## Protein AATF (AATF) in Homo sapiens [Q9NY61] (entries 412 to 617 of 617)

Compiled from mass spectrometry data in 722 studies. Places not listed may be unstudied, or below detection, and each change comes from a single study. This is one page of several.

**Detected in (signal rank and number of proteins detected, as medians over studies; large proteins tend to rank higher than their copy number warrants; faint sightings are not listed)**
- double-positive cells  #3800 of 5800 (1 study)
- fibroblasts  #4300 of 7300 (3 studies, 2300 to 4500)
- prostate cancer organoids  #4200 of 7100 (1 study)
- neurons  #3800 of 5800 (1 study)
- liver metastasis  #4300 of 7000 (1 study)
- articular chondrocytes  #4400 of 7200 (1 study)
- choroid plexus organoids  #4100 of 6300 (1 study)
- iPSC-derived retinal pigment epithelium  #4500 of 7600 (1 study)
- blastocyst  #4000 of 5800 (1 study)
- DKFZ-BT66 cells  #4000 of 5700 (1 study)
- medulloblastoma tumor  #4800 of 8300 (1 study)
- kidney  #4300 of 6400 (1 study)
- cervical squamous cell carcinoma cells  #4300 of 6300 (1 study)
- Flp-In T-REx 293 cells  #5000 of 8300 (1 study)
- mesangial cells  #4600 of 6800 (1 study)
- microglia  #4800 of 7200 (1 study)
- endothelial colony forming cells  #5200 of 8300 (1 study)
- lung  #5700 of 9800 (2 studies, 4500 to 6800)
- iPSC-derived neuronal cells  #5100 of 7600 (1 study)
- iPSC-derived dopaminergic neurons  #5500 of 8800 (1 study)

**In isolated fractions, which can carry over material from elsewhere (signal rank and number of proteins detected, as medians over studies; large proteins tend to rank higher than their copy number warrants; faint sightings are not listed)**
- HCT116 cells, nucleoli  #150 of 970 (1 study)
- HEK293 cells, chromatin  #330 of 4500 (1 study)
- H1299 cells, nuclear inclusions  #380 of 3300 (1 study)
- HCT116 cells, nucleus  #480 of 3700 (2 studies, 340 to 630)
- HEK293 cells, Sarkosyl-soluble fraction  #520 of 3300 (1 study)
- U2OS cells, chromatin  #600 of 3600 (2 studies, 400 to 790)
- naive pluripotent stem cells, chromatin  #810 of 5600 (1 study)
- foreskin fibroblasts, nucleus  #800 of 4500 (1 study)
- RPE1 cells, chromatin  #820 of 4600 (1 study)
- MDA-MB-231 cells, nucleus  #850 of 4600 (1 study)
- KBM-7 cells, chromatin  #810 of 3200 (1 study)
- Huh7 cells, nucleus  #940 of 4200 (1 study)
- U2OS cells, microtubule-enriched residue  #850 of 2800 (1 study)
- BEAS-2B cells, nucleus  #960 of 3600 (1 study)
- fibroblasts, nucleus (Homo sapiens with Murine respirovirus)  #1600 of 6600 (1 study)
- HEK293F cells, nucleus  #1500 of 5100 (1 study)
- HEK293T cells, microsomes  #1700 of 6400 (1 study)
- fibroblasts, nucleus  #1700 of 6600 (1 study)

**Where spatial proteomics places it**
- nucleus  U2OS cells, NCI-H1568 cells, NCI-H1975 cells, NCI-H2009 cells, NCI-H727 cells, Flp-In 293 cells, iNeurons, HCT116 cells, CFBE41o- cells
- nucleus, including nucleolus  HCC827 cells, MCF7 cells, NCI-H322 cells, U251 cells

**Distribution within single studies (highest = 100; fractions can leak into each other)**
- induced pluripotent stem cells 100, embryoid bodies 73, foreskin fibroblasts 55
- ME-1 cells 100, PLB-985 cells 97, KG-1 cells 92, Kasumi-1 cells 91, down to OCI-AML3 cells 45
- KYSE-270 cells 100, SU.86.86 cells 91, TT cells 37, COR-L24 cells 20
- induced pluripotent stem cells 100, HUVEC 26, iPSC-derived endothelial cells 25
- HCT116 cells 100, U2OS cells 87, HEK293T cells 70, RPE1 cells 43
- HepG2 cells 100, HLE cells 86, HuH-1 cells 86, SNU-182 cells 82, down to SNU-387 cells 32
- K562 cells 100, NCI-H2030 cells 88, Jurkat cells 85, SK-MEL-147 cells 83, down to MCF7 cells 43
- MIA PaCa-2 cells 100, PANC-1 cells 69, AsPC-1 cells 64, SW1990 cells 64, down to Panc 10.05 cells 19
- RKO cells 100, HepG2 cells 87, K562 cells 76, HEK293 cells 59, down to GAMG cells 17
- HepG2 cells 100, HLE cells 86, HuH-1 cells 86, SNU-182 cells 82, down to SNU-387 cells 31
- fractions of neural stem cells: nucleus 100, whole 33, cytosol 30
- fractions of HEK293T cells: microsomes 100, REEP5-positive ER membrane vesicles 56, whole 36

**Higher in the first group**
- EBV infection (2 days) vs uninfected, in primary B cells isolated from human peripheral blood and cultured: 1.6x (n=3)
- EBV infection (4 days) vs uninfected, in primary B cells isolated from human peripheral blood and cultured: 1.5x (n=3)
- EBV infection (7 days) vs uninfected, in primary B cells isolated from human peripheral blood and cultured: 1.5x (n=3)
- anti-CD3/CD28 activation with IL-2 (24 h) vs unstimulated, in human CD8+ T cells isolated from peripheral blood: quantified only in CD8 24 h (n=3)
- invasive carcinoma vs FOXJ1-negative epithelium, in laser-microdissected epithelial cells from human fallopian tube lesions and high-grade serous carcinoma: 2.1x (n=6)
- cPDS vs untreated, in human HEK293T cells: 1.6x (n=5)
- MG132 vs DMSO in complete medium, in human HEK293T cells: 1.7x (n=4)
- MLN4924 vs DMSO in complete medium, in human HEK293T cells: 1.8x (n=4)
- narciclasine (24 h) vs DMSO, in human HMC3 microglial cells: 1.6x (n=3)
- iPSC 201B7 vs parental dermal fibroblasts, in human induced pluripotent stem cells 201B7 vs human dermal fibroblasts HDF1388 in culture: 2.3x (n=3)
- day 5 vs day 3 of doxycycline-induced NGN3 differentiation, in human NGN3-inducible iPSC-derived neurons (NGN3m line) differentiated in culture: 1.8x (n=3)
- day 4 of differentiation vs day 0 iPSCs, in human Ff-I01 iPSCs differentiated into hepatocyte-like cells in 2D culture: 1.3x (n=2)
- day 7 of differentiation vs day 0 iPSCs, in human Ff-I01 iPSCs differentiated into hepatocyte-like cells in 2D culture: 1.9x (n=3)
- hepatocellular carcinoma tumor vs adjacent non-tumor tissue, in liver tissue from patients with hepatocellular carcinoma: 2.6x (n=124)
- PRLX-93936 (500 nM, 10 h) vs DMSO, in human PANC-1 pancreatic cancer cells: 1.5x (n=3)
- 12 h after enzymatic dissociation vs undissociated monolayer, in human induced pluripotent stem cell-derived retinal pigment epithelium monolayers: 1.4x (n=3)
- 48 h after enzymatic dissociation vs undissociated monolayer, in human induced pluripotent stem cell-derived retinal pigment epithelium monolayers: 1.4x (n=3)
- 10 µM TBBPA vs DMSO (8 days), in in vitro differentiated human SGBS adipocytes: 1.5x (n=4)
- TBXT-inhibiting DARPin D4 vs control DARPin E3_5, both with non-targeting sgRNA, in human UM-Chor1 chordoma cells expressing Cas9: 1.8x (n=3)

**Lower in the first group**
- PeS-9 (4 µM, 48 h) vs DMSO vehicle, in human 22Rv1 prostate cancer cells: 1.6x (n=3)
- 22Rv1 prostate cancer cells vs benign RWPE-1 cells, both in MEM, in human 22Rv1 prostate cancer cells vs human RWPE-1 benign prostate epithelial cells: 1.6x (n=3)
- PRDX6 knockdown vs control siRNA, in human A549 lung carcinoma cells: quantified only in Control (n=3)
- osteogenic induction for 14 days vs growth medium (day 0), mock control cells, in human ASC/TERT1 adipose-derived mesenchymal stem cells carrying an empty vector: 2.1x (n=3)
- osteogenic induction for 14 days vs growth medium (day 0), control shRNA cells, in human ASC/TERT1 adipose-derived mesenchymal stem cells carrying a control shRNA vector: 1.8x (n=3)
- BT-549 triple-negative breast cancer cells vs non-tumorigenic MCF-10A cells, in human BT-549 breast cancer cells vs human MCF-10A breast epithelial cells: 2.1x (n=9)
- day 43 vs day 0 of differentiation, in human cerebral organoids derived from stem cells: 1.6x (n=4)
- day 70 vs day 0 of differentiation, in human cerebral organoids derived from stem cells: 2.2x (n=4)
- day 120 vs day 0 of differentiation, in human cerebral organoids derived from stem cells: 2x (n=4)
- cortical organoids (IDMA medium) vs undifferentiated iPSCs, in 10-week cortical organoids differentiated from human induced pluripotent stem cells vs human induced pluripotent stem cells (UCLiOO017-A-1 line): 8.3x (n=3)
- 14 days of differentiation (PBS) vs undifferentiated, in human neural stem cells differentiated in culture for 14 days vs human neural stem cells in culture: 2x (n=3)
- embryoid bodies vs iPSCs, in embryoid bodies differentiated from human hi12 iPSCs vs human hi12 induced pluripotent stem cells: 1.4x (n=3)
- embryoid body differentiation vs undifferentiated stem cells, in embryoid bodies differentiated from human HS980 embryonic stem cells vs human HS980 embryonic stem cells: 1.4x (n=3)
- orthochromatic stage vs polychromatophilic stage, in FACS-sorted erythroid cells from in vitro differentiation of human CD34+ hematopoietic stem and progenitor cells: 4.1x (n=4)
- doxycycline-induced EWSR1-FLI1 knockdown vs untreated, in human EW-7 Ewing sarcoma cells with doxycycline-inducible EWSR1-FLI1 shRNA: 1.7x (n=3)
- CSC-enriched spheroids in serum-free 3D culture vs adherent parental cells in serum-containing medium, in human HCT116 colorectal cancer cells: quantified only in parental adherent (n=3)
- chronic heat stress 39 °C for 4 days vs 37 °C, wild type, in human HEK293T cells: 1.6x (n=3)
- chronic heat stress 39 °C for 4 days vs 37 °C, Hsp90α knockout, in human HEK293T cells: 2.1x (n=3)
- chronic heat stress 39 °C for 4 days vs 37 °C, Hsp90β knockout, in human HEK293T cells: 1.5x (n=3)
- cysteine-free medium vs complete medium (24 h), in human HEK293T cells: 1.6x (n=4)
- 14 days on 3D PDMS scaffolds vs day 0, in CD34-positive hematopoietic stem cells from mobilized peripheral blood of healthy donors, expanded in vitro: 1.5x (n=4)
- dengue virus 2 infection vs mock, in empty-vector control cells, in human Huh7.5 hepatoma cells transduced with lentivirus: 1.9x (n=5)
- day 7 vs day 0 of differentiation, in human imBMEP-A immortalized bone marrow erythroid progenitor cells: 3.3x (n=8)
- Ngn2-induced neurons (18 days) vs hiPSCs, in human hiPSC-derived Ngn2-induced neurons vs human hiPSCs: 5.9x (n=2)
- day 1 vs day 0 of neuronal differentiation, in H9 human embryonic stem cells differentiating into induced neurons by NGN2 induction: 1.9x (n=2)
- day 2 vs day 0 of neuronal differentiation, in H9 human embryonic stem cells differentiating into induced neurons by NGN2 induction: 2.3x (n=2)
- day 4 vs day 0 of neuronal differentiation, in H9 human embryonic stem cells differentiating into induced neurons by NGN2 induction: 2.5x (n=2)
- day 6 vs day 0 of neuronal differentiation, in H9 human embryonic stem cells differentiating into induced neurons by NGN2 induction: 2.8x (n=2); this study has 3 more such comparisons
- 9 days of differentiation vs undifferentiated iPSCs, in human iPSC-derived NGN2-induced glial-free excitatory neurons (igNeurons) differentiated from iPSCs: 3x (n=3)
- day 40 neurons vs undifferentiated iPSCs, in human iPSC-derived NGN2-induced glial-free excitatory neurons (igNeurons) differentiated from iPSCs: quantified only in iPSC day 0 (n=3)
- day 7 of neuronal induction vs undifferentiated iPSCs, in human iPSC-derived cells carrying doxycycline-inducible NGN2, cultured feeder-free: 2.1x (n=3)
- day 14 of neuronal induction vs undifferentiated iPSCs, in human iPSC-derived cells carrying doxycycline-inducible NGN2, cultured feeder-free: 2.1x (n=3)
- day 60 vs day 5 of maturation, wild type, in human iPSC-derived cardiomyocytes: 5x (n=3)
- day 60 vs day 5 of maturation, cTnC D65A mutant, in human iPSC-derived cardiomyocytes: 2.8x (n=3)
- iPSC-derived endothelial cells (day 21) vs undifferentiated iPSCs, in human iPSC-derived endothelial cells vs human induced pluripotent stem cells: 3.2x (n=3)
- day 17 of differentiation vs day 0, in human induced pluripotent stem cells differentiated into keratinocytes in culture: 2.7x (n=5)
- day 7 of neuronal differentiation vs undifferentiated iPSCs, in human KOLF2.1J iPSCs differentiated into neurons in culture: 1.8x (n=5)
- day 10 of neuronal differentiation vs undifferentiated iPSCs, in human KOLF2.1J iPSCs differentiated into neurons in culture: 3.2x (n=5)
- day 14 of neuronal differentiation vs undifferentiated iPSCs, in human KOLF2.1J iPSCs differentiated into neurons in culture: 3.5x (n=5)
- day 21 of neuronal differentiation vs undifferentiated iPSCs, in human KOLF2.1J iPSCs differentiated into neurons in culture: 3.5x (n=5)
- day 28 of neuronal differentiation vs undifferentiated iPSCs, in human KOLF2.1J iPSCs differentiated into neurons in culture: 6.1x (n=5)
- day 1 vs day 0 of doxycycline-induced NGN3 differentiation, in human NGN3-inducible iPSC-derived neurons (NGN3m line) differentiated in culture: 1.6x (n=3)
- HSV-1 (MOI 0.1, 5 days) vs mock infection, in human iPSC-derived (KOLF2.1J) neurons differentiated for 21 days: 2.3x (n=3)
- day 17 of differentiation vs day 0 iPSCs, in human Ff-I01 iPSCs differentiated into hepatocyte-like cells in 2D culture: 1.6x (n=2)
- day 21 of differentiation vs day 0 iPSCs, in human Ff-I01 iPSCs differentiated into hepatocyte-like cells in 2D culture: 2.4x (n=3)
- apical-out suspension culture vs Matrigel culture, both in differentiation medium for 6 days, in human jejunal enteroids derived from adult stem cells: 2.4x (n=4)
- hepatocellular carcinoma vs intrahepatic cholangiocarcinoma on normal liver, in fresh-frozen tumour tissue from patients with liver or bile duct cancers: 4.2x (n=6)
- 10 nM R1881 vs ethanol vehicle, in human LNCaP cells grown in charcoal-stripped serum medium: 1.8x (n=3)
- day 15 of differentiation vs day 0, wild type, in human LUHMES cells differentiated towards neurons in culture: 4.8x (n=3)
- TGF-β1 (10 days) vs untreated, in human MCF10A cells: 1.5x (n=2)
- long-term estrogen-deprived (LTED) vs parental, both serum-starved and unstimulated, in human MCF7 breast cancer cells: 1.6x (n=3)
- long-term estrogen-deprived (LTED) cells in their own estrogen-free medium vs parental cells in normal medium, in human MCF7 breast cancer cells: 1.6x (n=3)
- long-term estrogen deprivation vs parental regular medium, in human MCF7 breast cancer cells: 2.4x (n=3)
- palbociclib (7 days) vs DMSO, in serum-containing medium, in human MDA-MB-231 breast cancer cells: 2.4x (n=2)
- palbociclib (7 days) vs DMSO, serum-free medium for the last 24 h, in human MDA-MB-231 breast cancer cells: 1.8x (n=3)
- MDA-MB-231 triple-negative breast cancer cells vs non-tumorigenic MCF-10A cells, in human MDA-MB-231 breast cancer cells vs human MCF-10A breast epithelial cells: 1.7x (n=9)
- wheldone (1 µM, 24 h) vs DMSO, in human OV231 ovarian cancer cells: 1.5x (n=3)
- 5 uM brequinar (7 days) vs DMSO, in human PaTu-8902 pancreatic cancer cells: 2x (n=3)
- PC3 prostate cancer cells vs benign RWPE-1 cells, both in MEM, in human PC3 prostate cancer cells vs human RWPE-1 benign prostate epithelial cells: 1.5x (n=3)
- STAU1 knockdown vs control, in human RD embryonal rhabdomyosarcoma cells: 2x (n=3)
- day 3 vs day 0 of neuronal induction, 2D culture, in human ReNcell neural stem cells differentiated into neurons: 1.5x (n=2)
- day 8 vs day 0 of neuronal induction, 2D culture, in human ReNcell neural stem cells differentiated into neurons: 1.7x (n=2)
- day 18 vs day 0 of neuronal induction, 2D culture, in human ReNcell neural stem cells differentiated into neurons: 1.6x (n=2)
- CTCF degradation by IAA (48 h) vs untreated, in human SEM B-cell acute lymphoblastic leukemia cells carrying an auxin-inducible degron on CTCF: 1.4x (n=3)
- retinoic acid (7 days) vs vehicle, in human SH-SY5Y neuroblastoma cells: 1.5x (n=3)
- differentiated vs undifferentiated, wild type, in human SH-SY5Y neuroblastoma cells: 1.8x (n=3)
- retinoic acid in 10% FBS for 6 days vs undifferentiated, in human SH-SY5Y neuroblastoma cells: 1.9x (n=3)
- retinoic acid then retinoic acid plus TPA in 10% FBS for 6 days vs undifferentiated, in human SH-SY5Y neuroblastoma cells: 1.9x (n=3)
- retinoic acid in 3% FBS for 6 days vs undifferentiated, in human SH-SY5Y neuroblastoma cells: 3.5x (n=3)
- retinoic acid then retinoic acid plus TPA in 3% FBS for 6 days vs undifferentiated, in human SH-SY5Y neuroblastoma cells: 2.4x (n=3)
- 500 nM decitabine vs untreated, in human SKOV3-IP1 ovarian cancer cells: 2x (n=3)
- oxaliplatin vs untreated, both with OGT knockdown, in human SW620 colorectal cancer cells: 3.4x (n=3)
- PMA-differentiated M0 macrophages vs undifferentiated THP-1 monocytes, in PMA-differentiated human THP-1 macrophages vs human THP-1 cells: 1.8x (n=3)
- aging vs control, in human WI-38 fibroblast cells: 1.8x

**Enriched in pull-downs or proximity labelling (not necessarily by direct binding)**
- BRD9-TurboID vs mCherry-TurboID control, in streptavidin pull-downs of biotinylated proteins from human A549 cells expressing BRD9-TurboID vs streptavidin pull-downs of biotinylated proteins from human A549 cells expressing mCherry-TurboID: 7.5x (n=3)
- GFP-ELOF1 pull-down vs GFP alone, after UV, in GFP pull-downs from chromatin-enriched fractions of human cells: quantified only in ELOF1 UV (n=4)
- mutant GFP-ELOF1 pull-down vs GFP alone, after UV, in GFP pull-downs from chromatin-enriched fractions of human cells: quantified only in ELOF1 mutant UV (n=4)
- BirA*-ALKBH5 pull-down vs BirA* alone, in streptavidin BioID pull-downs from human HEK293 T-REx Flp-In cells: 2.3x (n=3)
- ADAR1 p110 wild-type bait vs GFP control bait, no interferon, in tagged-bait pull-downs from human Flp-In T-REx 293 cells: quantified only in p110 WT untreated (n=3)
- ADAR1 p110 wild-type bait vs GFP control bait, interferon treated, in tagged-bait pull-downs from human Flp-In T-REx 293 cells: quantified only in p110 WT IFN (n=3)
- BirA-ADAR1 p110 vs BirA-GFP, both poly(I:C) treated, in BioID proximity-labeling pull-downs from human Flp-In T-REx 293 cells: quantified only in p110 poly(I:C) (n=3)
- SRBD1-HA pull-down vs parental cells without HA tag, in anti-HA pull-downs from formaldehyde-crosslinked human HAP1 cells: 2.1x (n=4)
- UTP4-GFP pull-down vs control, in anti-GFP pull-downs from human HCT116 cells: 3.2x (n=3)
- RPS3A-GFP pull-down vs untagged control, in anti-GFP pull-downs from human HCT116 cells: 2.6x (n=3)
- TSR1-GFP pull-down vs untagged control, in anti-GFP pull-downs from human HCT116 cells: 3.7x (n=3)
- PES1-GFP pull-down vs untagged control, in anti-GFP pull-downs from human HCT116 cells: 3.7x (n=5)
- G73,74A FUBI-eS30-StHA pull-down vs HASt-GFP pull-down, in StrepTactin pull-downs from human HEK293 Flp-In T-REx cells: quantified only in G73,74A mutant (n=3)
- G74V FUBI-eS30-StHA pull-down vs HASt-GFP pull-down, in StrepTactin pull-downs from human HEK293 Flp-In T-REx cells: quantified only in G74V mutant (n=3)
- full-length RNPS1-TurboID vs NLS-TurboID control, in streptavidin pull-downs of biotinylated proteins from human HEK293 Flp-In T-REx cells expressing FLAG-TurboID constructs: quantified only in RNPS1 full-length (n=4)
- full-length RNPS1-UltraID vs NLS-UltraID control, in streptavidin pull-downs of biotinylated proteins from human HEK293 Flp-In T-REx cells expressing Myc-UltraID constructs: quantified only in RNPS1 full-length (n=4)
- tLT330-BirA*Flag pull-down vs BirA*Flag alone, in streptavidin pull-downs from human HEK293 cells: 5.7x (n=3)
- Flag-GNL3 pull-down vs Flag vector control pull-down, in anti-Flag pull-downs from human HEK293 cells stably expressing Flag vector or Flag-GNL3: quantified only in Flag-GNL3 (n=3)
- anti-CCT3 IP vs mock IgG IP, nuclear fraction, in pull-downs from the nuclear fraction of DSP-crosslinked human HEK293-F cells: quantified only in nucleus CCT3 (n=4)
- BmTyr with Cu labeling vs untransfected, in human HEK293T cells, nucleus proximity-labeling samples: quantified only in BmTyr Cu (n=3)
- N-terminal BirA-PAX3-FOXO1 proximity labelling vs BirA alone, in streptavidin pull-downs of biotinylated proteins from human HEK293T cells: 3.5x (n=4)
- DDX21 wild-type BioID vs GFP BioID control, in BioID proximity-labeling samples from human HEK293T cells: 4.4x (n=3)
- CEP70 CC1-2 fragment pull-down vs RAF1 control pull-down, in anti-FLAG pull-downs from human HEK293T cells transfected with N-terminal Strep-Flag-tagged constructs: quantified only in CEP70 CC1-2 (n=6)
- AATF pull-down vs normal IgG control, in anti-AATF immunoprecipitates from human KMS-27 multiple myeloma cells vs anti-IgG immunoprecipitates from human KMS-27 multiple myeloma cells: quantified only in AATF IP (n=4)
- TurboID-TRIM52 pull-down vs TurboID-EGFP pull-down, both with epoxomicin, in streptavidin pull-downs of biotinylated proteins from human RKO cells expressing TurboID-TRIM52 vs streptavidin pull-downs of biotinylated proteins from human RKO cells expressing TurboID-EGFP: 5.9x (n=3)

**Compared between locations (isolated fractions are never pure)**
- embryonal carcinoma cells vs foreskin fibroblasts, in Homo sapiens: quantified only in EC cells (n=3)
- nucleus vs cytosol, resting cells, in Homo sapiens CD4+ T cells: 9.3x higher (n=3)
- nucleus vs cytoplasm in mock-infected cells, in Homo sapiens cultured cells: 160x higher (n=4)
- FOXJ1-positive vs FOXJ1-negative epithelium, in laser-microdissected epithelial cells from human fallopian tube lesions and high-grade serous carcinoma: 2.9x lower (n=25)
- fibroblasts vs iPSCs, in Homo sapiens: 1.8x lower (n=3)
- foreskin fibroblasts vs H9 embryonic stem cells, in Homo sapiens: 1.3x lower (n=3)
- foreskin fibroblasts vs HS980 embryonic stem cells, in Homo sapiens: 1.5x lower (n=3)
- nuclear vs cytoplasmic fraction, mock-infected, in Homo sapiens foreskin fibroblasts: quantified only in Nucleus mock (n=3)
- HCT116 vs HCT15 cells, both with BSA vehicle, in Homo sapiens: 1.9x higher (n=6)
- microsomes vs cell lysate, in human HEK293T cells expressing cleavable epitope-tagged REEP5: 2.6x higher (n=3)
- microsomes vs cell lysate, in human HEK293T cells expressing cleavable epitope-tagged SEC61b: 1.7x higher (n=3)
- HepG2 cells vs PH5CH hepatocytes, in Homo sapiens: 2.1x higher (n=3)
- HLE cells vs PH5CH hepatocytes, in Homo sapiens: 1.9x higher (n=3)
- HUVECs vs iPSCs, in Homo sapiens: 3.1x lower (n=3)
- nucleus vs whole cell input, in human neural stem cells: 2.9x higher (n=4)
- nucleus vs cytosol, in human neural stem cells: 3.3x higher (n=4)
- SCC-25 cells vs HSC-6 cells, in Homo sapiens: 2.6x lower (n=3)
- fibroblast-like synoviocytes vs mesenchymal stromal cells, in Homo sapiens: 2.2x lower (n=5)

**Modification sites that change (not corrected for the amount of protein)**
- K223 acetylation (Q9NY61): HDAC3 knockout with catalytically inactive HDAC3 vs wild type, in human HAP1 cells: 1.6x higher (n=3)
- K380 acetylation (Q9NY61): HDAC3 knockout with catalytically inactive HDAC3 vs wild type, in human HAP1 cells: 1.5x higher (n=3)
- S153 phosphorylation (Q9NY61): DYRK1A(WT)-SFB overexpression vs parental, in human RPE-1 retinal pigment epithelial cells: 1.4x higher (n=4)
- S153 phosphorylation (Q9NY61): kinase-dead DYRK1A(K188R)-SFB vs wild-type DYRK1A-SFB overexpression, in human RPE-1 retinal pigment epithelial cells: 1.4x lower (n=4)
- S155 phosphorylation (Q9NY61): 10% serum (10 min) vs untreated, in human ML-1 cells: 3.7x higher (n=4)
- S203 phosphorylation (Q9NY61): Salmonella infection (2 h) vs uninfected, in human HCT116 cells: 1.5x higher (n=3)
- S316 phosphorylation (Q9NY61): activation for 6 h vs unstimulated, in human Jurkat T cells: 1.8x higher (n=3)
- S316 phosphorylation (Q9NY61): overnight delay vs direct processing, both snap-frozen, in mononuclear cells from acute myeloid leukemia patient blood, snap-frozen: 5.4x lower (n=2)
- S316 and/or S320 and/or S321 phosphorylation (Q9NY61): 2 µM rosiglitazone vs solvent control, in differentiated human SGBS adipocytes at day 12: 5.6x higher (n=4)
- S320 phosphorylation (Q9NY61): copanlisib plus subasumstat (24 h) vs vehicle control (24 h), in human pancreatic ductal adenocarcinoma cells: 1.6x higher (n=3)
- S320 and/or S321 phosphorylation (Q9NY61): activation for 15 min vs unstimulated, in human Jurkat T cells: 1.5x higher (n=3)
- S320 and/or S321 phosphorylation (Q9NY61): activation for 6 h vs unstimulated, in human Jurkat T cells: 1.9x higher (n=3)
- S320 and/or S321 phosphorylation (Q9NY61): overnight delay vs direct processing, both snap-frozen, in mononuclear cells from acute myeloid leukemia patient blood, snap-frozen: 5.6x lower (n=2)
- S320 and/or S321 phosphorylation (Q9NY61): cisplatin for 24 h vs untreated, V5 control cells, in human OVCAR5 ovarian cancer cells: 3.8x higher (n=4)
- S320 and/or S321 phosphorylation (Q9NY61): cisplatin for 24 h vs untreated, V5-CT45 cells, in human OVCAR5 ovarian cancer cells: 10x higher (n=4)
- S320 and/or S321 phosphorylation (Q9NY61): 10 µM L41 (72 h) vs untreated, in human U251 glioblastoma cells: 3.4x lower (n=4)
- S478 phosphorylation (Q9NY61): 30 min anti-IgM stimulation vs unstimulated, both with DMSO solvent, in human BL-2 Burkitt lymphoma cells: 1.5x higher (n=2)
- T146 phosphorylation (Q9NY61): 10% serum (10 min) vs untreated, in human HaCaT cells: 27x lower (n=4)